**5567160 – Programmed cell death protein 6 in Aedes aegypti**

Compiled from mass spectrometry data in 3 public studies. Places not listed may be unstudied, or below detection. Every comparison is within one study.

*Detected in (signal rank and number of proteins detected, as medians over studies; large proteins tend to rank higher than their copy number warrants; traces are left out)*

- Aag-2 cells (Aedes aegypti with Chikungunya virus) | #540 of 1300 (1 study)
- Aag-2 cells | #610 of 1400 (1 study)
- embryo (Aedes aegypti with Wolbachia pipientis) | #590 of 1000 (1 study)
- midgut | #1300 of 2900 (1 study)
- testis (Aedes aegypti with Wolbachia pipientis) | #1600 of 2400 (1 study)